**Intermediate filament protein ifa-3 (ifa-3), Caenorhabditis elegans**

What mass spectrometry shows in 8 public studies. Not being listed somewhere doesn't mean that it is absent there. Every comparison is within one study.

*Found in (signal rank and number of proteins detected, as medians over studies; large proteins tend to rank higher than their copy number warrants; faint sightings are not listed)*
• young adult: #1800 of 4900 (1 study)
• whole organism: #1800 of 5200 (2 studies, 1400 to 2300)
• whole animal: #2700 of 5200 (2 studies, 2600 to 2800)

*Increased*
• adult day 5 vs adult day 1, in single whole adult Caenorhabditis elegans worms: quantified only in Day 5 (n=11)
• ufd-3 mutant vs wild type, in whole Caenorhabditis elegans worms: 2.5× (n=3)
• day 15 vs day 1 of adulthood, wild type, in whole adult C. elegans worms: 13× (n=4)
• metformin (100 mM) vs untreated, in wild-type worms, in whole wild-type Caenorhabditis elegans worms grown on E. coli: 1.6× (n=3)

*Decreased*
• daf-2(e1370) vs wild type, both at day 15 of adulthood, in whole adult C. elegans worms: 1.6× (n=4)
• tif-1A RNAi vs control RNAi at adult day 12, in whole adult Caenorhabditis elegans worms fed E. coli HT115: 1.8× (n=5)